Nucleolar GTP-binding protein 1 (gtpbp4), Danio rerio

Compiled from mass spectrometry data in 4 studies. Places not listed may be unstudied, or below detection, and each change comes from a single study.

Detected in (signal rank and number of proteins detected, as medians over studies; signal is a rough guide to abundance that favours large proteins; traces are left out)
PAC2 cells [#1500 of 6400 (1 study)]
liver [#1500 of 5200 (1 study)]
larval trunk [#2800 of 5700 (1 study)]
larva [#3100 of 6000 (1 study)]

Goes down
zebrafish PAC2 embryonic cell line cultured cells | day 28 (late stationary phase) vs day 4 (early exponential phase) | 1.6x (n=3)
zebrafish PAC2 embryonic cell line cultured cells | day 18 (early stationary phase) vs day 7 (mid-exponential phase) | 1.6x (n=3)